# Tmem38b (Trimeric intracellular cation channel type B), Rattus norvegicus [Q68FV1]

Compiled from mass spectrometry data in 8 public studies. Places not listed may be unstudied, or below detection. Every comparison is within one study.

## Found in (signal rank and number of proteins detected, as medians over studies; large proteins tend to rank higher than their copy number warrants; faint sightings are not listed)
• primary hepatocytes	#960 of 2200 (1 study)
• liver	#2900 of 4400 (2 studies, 1100 to 4700)
• testis	#3600 of 5600 (1 study)
• heart	#4300 of 6700 (1 study)
• INS-1E cells	#6800 of 10000 (1 study)

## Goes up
• 1 day of differentiation vs undifferentiated myoblasts — membrane-enriched fraction of rat L6 myoblast cell line differentiated into myotubes — 1.7x (n=3)
• 3 days of differentiation vs undifferentiated myoblasts — membrane-enriched fraction of rat L6 myoblast cell line differentiated into myotubes — 3.5x (n=3)
• 7-day myotubes vs undifferentiated myoblasts — membrane-enriched fraction of rat L6 myoblast cell line differentiated into myotubes — 8.3x (n=3)

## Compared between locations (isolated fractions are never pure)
• membrane fraction vs total lysate — Rattus norvegicus INS-1E cells — 2.2x higher (n=3)

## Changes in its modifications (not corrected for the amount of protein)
• S253 phosphorylation (Q68FV1): DNP vs untreated — differentiated rat L6 myotubes — 2x lower (n=4)
• S253 phosphorylation (Q68FV1): thapsigargin vs untreated — differentiated rat L6 myotubes — 5.2x higher (n=4)
• S253 phosphorylation (Q68FV1): TPA vs untreated — differentiated rat L6 myotubes — 3.7x higher (n=3)
• S253 phosphorylation (Q68FV1): hyperosmotic stress vs untreated — differentiated rat L6 myotubes — 4.6x higher (n=3)